Title: Homo sapiens ABCG2 Broad substrate specificity ATP-binding cassette transporter ABCG2 [Q9UNQ0]

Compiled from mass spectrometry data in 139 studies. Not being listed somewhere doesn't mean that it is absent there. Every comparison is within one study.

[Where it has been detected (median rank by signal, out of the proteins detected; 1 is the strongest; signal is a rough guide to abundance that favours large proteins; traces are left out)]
KM12 cells — rank 610 of 6700 (1 study)
infected red blood cells (Plasmodium falciparum with Homo sapiens) — rank 520 of 1900 (1 study)
blood — rank 810 of 3400 (1 study)
feces — rank 360 of 610 (1 study)
HCCLM3 cells — rank 1200 of 5800 (1 study)
placenta barrier model — rank 1600 of 7000 (1 study)
SUM159PT cells — rank 1400 of 5400 (2 studies, 920 to 1800)
trophoblast stem cells — rank 1400 of 5200 (2 studies, 1200 to 1600)
endothelial colony forming cells — rank 2000 of 8300 (1 study)
HT-29 cells — rank 2200 of 9100 (3 studies, 600 to 5900)
PANC-1 cells — rank 2000 of 7200 (2 studies, 880 to 3100)
induced hepatocytes — rank 1900 of 5900 (1 study)
temporal artery — rank 1700 of 4200 (1 study)
intestinal organoid monolayers (Homo sapiens with microbial community) — rank 2200 of 6300 (1 study)
hepatocyte-like cells — rank 1600 of 3300 (1 study)
H4 neuroglioma cells — rank 1600 of 3500 (1 study)
sperm — rank 2100 of 5000 (3 studies, 1700 to 2600)
OE19 cells — rank 1900 of 3200 (1 study)
H441 cells — rank 3000 of 7700 (2 studies, 2600 to 3300)
jejunal enterocytes — rank 2700 of 6200 (1 study)
hepatic progenitor cells — rank 2000 of 3400 (1 study)
H460 cells — rank 1900 of 3000 (1 study)
trophectoderm-like cells — rank 3200 of 8600 (1 study)
A549 cells (Homo sapiens with Human adenovirus C serotype 5) — rank 2600 of 5600 (1 study)
ACH-3P cells — rank 1800 of 2600 (1 study)
jejunal mucosa — rank 2800 of 6400 (1 study)
pancreatic duct-like organoids — rank 2200 of 3900 (1 study)
A549 cells (Homo sapiens with Simian adenovirus Y25 with Severe acute respiratory syndrome coronavirus 2) — rank 2800 of 6400 (1 study)
occipital artery — rank 2300 of 4200 (1 study)
Huh7 cells (Homo sapiens with Severe acute respiratory syndrome coronavirus 2) — rank 2300 of 4200 (1 study)
KM12L4a cells — rank 2700 of 5600 (1 study)
AsPC-1 cells — rank 2500 of 4600 (2 studies, 1700 to 3300)
pheochromocytoma cells — rank 2300 of 3600 (1 study)
NCI-H1568 cells — rank 3200 of 7200 (1 study)
KM12C cells — rank 3200 of 6800 (1 study)
aortic endothelial cells — rank 3600 of 8600 (1 study)
A549 cells — rank 3200 of 6700 (16 studies, middle half 2800 to 4200)
prefrontal cortex — rank 3600 of 8500 (1 study)
KM12SM cells — rank 3300 of 6700 (1 study)
A549 cells (Homo sapiens with Influenza A virus) — rank 3800 of 8600 (3 studies, 2300 to 5500)
A549-hACE2 cells — rank 3300 of 6700 (1 study)
A549-hACE2 cells (Homo sapiens with Severe acute respiratory syndrome coronavirus 2) — rank 3300 of 6700 (1 study)
A549-ACE2 cells — rank 3200 of 6000 (2 studies, 3200 to 3300)
A549-ACE2 cells (Homo sapiens with Severe acute respiratory syndrome-related coronavirus) — rank 3200 of 5700 (1 study)
A549-ACE2 cells (Homo sapiens with Severe acute respiratory syndrome coronavirus 2) — rank 3300 of 6000 (2 studies, 3200 to 3300)
HUVEC — rank 3900 of 8500 (1 study)
SCaBER cells — rank 3100 of 5400 (1 study)
OECM-1 cells — rank 3600 of 6700 (1 study)
NCI-H1975 cells — rank 3900 of 7900 (1 study)
lung endothelial cells — rank 4100 of 8500 (1 study)
kidney endothelial cells — rank 4200 of 8500 (1 study)
MCF-7 cells — rank 4000 of 7600 (11 studies, middle half 2200 to 4500)
OVCAR-3 cells — rank 4000 of 7300 (1 study)
microglia — rank 4000 of 7200 (1 study)
brain endothelial cells — rank 4300 of 8500 (1 study)
NCI-H292 cells — rank 3700 of 6000 (1 study)
embryonic stem cells — rank 4700 of 8900 (1 study)
SU.86.86 cells — rank 4500 of 7900 (1 study)
brain — rank 4000 of 6300 (1 study)
OV231 cells — rank 4300 of 7200 (1 study)
22Rv1 cells — rank 4400 of 7300 (1 study)
foreskin fibroblasts — rank 4800 of 8800 (1 study)
HaCaT cells (Homo sapiens with Human alphaherpesvirus 1) — rank 4200 of 6600 (1 study)
medulloblastoma — rank 4800 of 8200 (1 study)
medulloblastoma tumor — rank 4800 of 8300 (1 study)
colon organoids — rank 4600 of 7400 (1 study)
RC-K8 cells — rank 4800 of 7800 (1 study)
embryoid bodies — rank 5500 of 9500 (1 study)
liver endothelial cells — rank 5300 of 8400 (1 study)
cultured cancer cells — rank 5400 of 8300 (1 study)
HaCaT cells — rank 5400 of 8100 (2 studies, 4300 to 6600)
Flp-In T-REx 293 cells — rank 5500 of 8300 (1 study)
induced pluripotent stem cells — rank 6500 of 9600 (1 study)
prostate cancer cells — rank 6700 of 9600 (1 study)

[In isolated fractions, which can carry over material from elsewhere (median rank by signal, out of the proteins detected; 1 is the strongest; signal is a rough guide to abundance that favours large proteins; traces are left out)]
PANC-1 cells, extracellular vesicles — rank 100 of 2500 (1 study)
milk, extracellular vesicles — rank 36 of 140 (1 study)
cerebral cortex, microvessels — rank 350 of 6100 (1 study)
RPMI 8226 cells, cell surface — rank 300 of 2900 (2 studies, 270 to 320)
MT-2 cells, extracellular vesicles (Homo sapiens with human T-lymphotropic virus 1) — rank 140 of 570 (1 study)
red blood cells, membranes — rank 260 of 1100 (1 study)
trophectoderm stem cells, extracellular vesicles — rank 410 of 2300 (1 study)
PNT2 cells, membranes — rank 670 of 3000 (1 study)
A549 cells, early endosomes (Homo sapiens with Influenza A virus) — rank 1500 of 7400 (1 study)
A549 cells, late endosomes (Homo sapiens with Influenza A virus) — rank 1700 of 7200 (1 study)

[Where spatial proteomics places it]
Golgi apparatus, including endosome and lysosome (UniProt gives cell membrane and apical cell membrane) — HCC827 cells, MCF7 cells, NCI-H322 cells
plasma membrane — CFBE41o- cells, A549 cells

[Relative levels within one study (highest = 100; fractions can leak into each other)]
BT-549 cells 100, HCC1937 cells 89, MCF7 cells 52, HCC1954 cells 51, down to HCC70 cells 24
BT-20 cells 100, MCF7 cells 97, CAL-51 cells 59, MDA-MB-157 cells 36, down to T47D cells 18
embryoid bodies 100, embryonic stem cells 28, foreskin fibroblasts 27
NALM-6 cells 100, HAL-01 cells 94, 697 cells 85, Kasumi-2 cells 72, down to TALL-104 cells 14
PNT2 cells membranes 100, Caco-2 cells membranes 19
fractions of trophectoderm stem cells: extracellular vesicles 100, nanovesicles 10, whole 7
HuH-6 cells 100, PLC/PRF/5 cells 38, Huh7 cells 2, Hep3B cells 2, down to SNU-387 cells 1
NCI-H1975 cells 100, MCF7 cells 73, LPS141 cells 19, SK-MEL-2 cells 14, down to SK-MEL-147 cells 9
AsPC-1 cells 100, HPAC cells 11, SW1990 cells 7
Huh-6 cells 100, PLC/PRF/5 cells 38, Huh7 cells 2, Hep3B cells 2, down to SNU-387 cells 1

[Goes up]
BRAF-inhibitor-resistant A375R vs parental A375, both DMSO-treated [BRAF-inhibitor-resistant human A375R melanoma cells selected with PLX4032 vs human A375 melanoma cells]: 1.8x (n=4)
7 days storage vs immediate processing, citrate tube [large extracellular vesicles isolated from blood plasma of healthy adults]: 21x (n=3)
embryoid body differentiation vs undifferentiated stem cells [embryoid bodies differentiated from human HS980 embryonic stem cells vs human HS980 embryonic stem cells]: 3.5x (n=3)
5 µM FRB44 vs untreated [patient-derived GNS166 glioma stem cells cultured as adherent neural stem cell cultures]: 7x (n=4)
5 µM FRB56 vs untreated [patient-derived GNS166 glioma stem cells cultured as adherent neural stem cell cultures]: 5.6x (n=4)
COX6B1 knockout vs wild type [human HEK293 cells]: 2x (n=3)
PRMT6 knockout vs none, both in JMJD5 knockout cells [human HepG2 cells]: 2x (n=3)
10 µM DUBTAC A1 (48 h) vs DMSO [human Huh7 cells]: 3.4x (n=3)
replicative senescent vs proliferative [NP-40-insoluble fraction of human IMR90 lung fibroblasts]: 2x (n=4)
replicative senescent vs proliferative [NP-40-soluble fraction of human IMR90 lung fibroblasts]: 1.8x (n=4)
Inflachromene (5 days) vs untreated [proliferative early-passage human IMR90 lung fibroblasts]: 1.7x (n=3)
induced hepatocytes vs iPSCs, both control [induced hepatocytes differentiated from human iPSCs in culture vs human induced pluripotent stem cells]: 10x (n=5)
basal-out suspension culture vs Matrigel culture, both in differentiation medium for 6 days [human jejunal enteroids derived from adult stem cells]: 57x (n=4)
apical-out suspension culture vs Matrigel culture, both in differentiation medium for 6 days [human jejunal enteroids derived from adult stem cells]: 45x (n=4)
co-culture with MDA-MB-231 cells (24 h, Transwell) vs culture alone [human MCF7 breast cancer cells]: 1.3x (n=3)
ruxolitinib vs untreated, both in hypoxia (1% O2) [mitochondria isolated from human MCF-7 cells]: 1.7x
STARD7 shRNA knockdown vs control shRNA [human MCF7 breast cancer cells]: 1.6x (n=3)
long-term estrogen-deprived (LTED) cells in their own estrogen-free medium vs parental cells in normal medium [human MCF7 breast cancer cells]: 2.2x (n=3)
palbociclib (7 days) vs DMSO, in serum-containing medium [human MDA-MB-231 breast cancer cells]: 1.6x (n=2)
palbociclib (7 days) vs DMSO, serum-free medium for the last 24 h [human MDA-MB-231 breast cancer cells]: 1.5x (n=3)
DOT1L inhibitor plus EZH2 inhibitor vs DMSO [human OCI-Ly18 diffuse large B cell lymphoma cells]: quantified only in Combination (n=4)
RMC-7977 (168 h) vs DMSO [human PANC-1 pancreatic cancer cells]: 3.6x (n=3)
JNJ-64619178 plus indisulam (96 h) vs DMSO [human PSN1 pancreatic cancer cells]: 1.8x (n=8)
differentiation for 10 days vs undifferentiated, wild type [human SH-SY5Y neuroblastoma cells]: quantified only in WT differentiated 10 (n=3)
MVA infection with cytosine arabinoside (12 h) vs mock-infected (12 h) [PMA-differentiated human THP-1 macrophages]: 1.4x (n=2)

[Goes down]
gemcitabine (20 nM, 24 h) vs untreated [human A375 melanoma cells]: 2x (n=3)
vemurafenib (24 h) vs untreated [human A375 melanoma cells]: 1.6x (n=3)
NS1 G184R vs NS1 G184 virus (F103/M106 background) [human A549 cells]: 2x (n=6)
adrenocortical tumour vs normal adrenal tissue [adrenal gland tissue from children]: 1.6x (n=32)
50 µM morphine (24 h) vs untreated [primary human brain microvascular endothelial cells grown in culture]: 1.6x (n=3)
100 µM morphine (24 h) vs untreated [primary human brain microvascular endothelial cells grown in culture]: 1.8x (n=3)
14 days of differentiation (PBS) vs undifferentiated [human neural stem cells differentiated in culture for 14 days vs human neural stem cells in culture]: 2.1x (n=3)
gefitinib-resistant HCC827/GR vs parental HCC827 [human HCC827 lung adenocarcinoma cells]: quantified only in HCC827 parental (n=3)
TGFB1 (10 ng/mL, 48 h) vs untreated [human HCCLM3 hepatocellular carcinoma cells]: 4.7x (n=3)
MARCHF6 knockout vs non-targeting control [human HEK293T cells]: 1.4x (n=3)
HNF4A DNA-binding domain deletion vs wild type, at day 9 [hepatic progenitor cells (day 9 of differentiation) derived from human embryonic stem cells]: 1.8x (n=4)
HNF4A SUMO consensus motif mutant (K365R, D367A) vs wild type, at day 9 [hepatic progenitor cells (day 9 of differentiation) derived from human embryonic stem cells]: 1.6x (n=4)
day 7 of neuronal induction vs undifferentiated iPSCs [human iPSC-derived cells carrying doxycycline-inducible NGN2, cultured feeder-free]: quantified only in iPSC (n=3)
day 14 of neuronal induction vs undifferentiated iPSCs [human iPSC-derived cells carrying doxycycline-inducible NGN2, cultured feeder-free]: quantified only in iPSC (n=3)
Crohn's disease vs healthy control [intestinal biopsies (ileum or colon) from newly diagnosed, treatment-naive patients and healthy controls]: 2.1x (n=67)
passage 0 vs day 17 of differentiation [human induced pluripotent stem cells differentiated into keratinocytes in culture]: 3.8x (n=5)
CAF-induced MDSC vs immature dendritic cells [monocyte-derived myeloid cells from healthy human blood donors]: 4x (n=3)
oscillatory shear stress vs static [human umbilical vein endothelial cells (HUVEC) cultured under flow or static conditions]: 1.6x (n=4)
TBXT-inhibiting DARPin D4 vs control DARPin E3_5, both with non-targeting sgRNA [human UM-Chor1 chordoma cells expressing Cas9]: 2.2x (n=3)
TBXT-inhibiting DARPin D4 vs control DARPin E3_5, both with IGFBP3 knockout [human UM-Chor1 chordoma cells expressing Cas9]: 2.2x (n=3)

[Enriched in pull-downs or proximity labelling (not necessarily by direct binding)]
HA-SARS-CoV-2 ORF3 pull-down vs control pull-down [anti-HA pull-downs from human A549 cells expressing HA-tagged viral proteins]: 3.8x (n=4)
HA-SARS-CoV-2 NSP6 pull-down vs control pull-down [anti-HA pull-downs from human A549 cells expressing HA-tagged viral proteins]: 3.2x (n=4)
x-alk-IAA probe with UV vs DMSO vehicle [neutravidin pull-downs of clicked probe-labeled proteins from human epithelial cancer cells]: quantified only in x-alk-IAA UV (n=4)
x-alk-IAA probe with UV vs without UV [neutravidin pull-downs of clicked probe-labeled proteins from human epithelial cancer cells]: quantified only in x-alk-IAA UV (n=4)
CD47 pull-down vs control vector [anti-HA pull-downs from human glioblastoma cells]: quantified only in CD47 full length (n=3)
anti-AAK1 IP from wild-type vs AAK1 knockout cells [anti-AAK1 immunoprecipitates from human hTERT RPE1 cells]: quantified only in wild-type IP (n=4)
galectin-9 IP vs isotype IgG IP [anti-galectin-9 immunoprecipitates from human monocyte-derived dendritic cells vs anti-IgG isotype control immunoprecipitates from human monocyte-derived dendritic cells]: quantified only in Gal9 IP (n=3)

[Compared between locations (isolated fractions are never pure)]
density fraction 7 (mitochondria-enriched EVs) vs fraction 4 (endo-lysosomal-enriched EVs) [extracellular vesicles isolated by density gradient from postmortem brain tissue of individuals with Alzheimer's disease]: 2.3x lower (n=8)
isolated cerebral vessels vs bulk cortical tissue [cortical brain tissue of healthy adult humans]: 56x higher (n=4)
MoVes vs small EVs [extracellular vesicles from human MDA-MB-231 breast cancer cells]: 2.4x higher (n=3)
extracellular vesicles vs whole cell lysate [Homo sapiens trophectoderm stem cells]: 16x higher (n=6)

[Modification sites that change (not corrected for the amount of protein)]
S4 phosphorylation (Q9UNQ0): 10% serum (10 min) vs untreated [human ML-1 cells]: 3.6x lower (n=4)